# Uncharacterized protein (C4B63_8g54) in Trypanosoma cruzi

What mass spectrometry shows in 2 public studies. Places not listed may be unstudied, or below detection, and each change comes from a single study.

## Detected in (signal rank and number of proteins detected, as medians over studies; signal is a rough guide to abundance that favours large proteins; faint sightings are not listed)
trypomastigotes  #930 of 2300 (1 study)
cultured cells  #1400 of 3200 (1 study)
cultured cells (Trypanosoma cruzi with Rattus norvegicus)  #1700 of 3100 (1 study)

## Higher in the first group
metacyclic trypomastigotes vs epimastigotes [Trypanosoma cruzi Sylvio X10 metacyclic trypomastigotes purified from culture vs Trypanosoma cruzi Sylvio X10 epimastigotes from axenic culture]: 2× (n=4)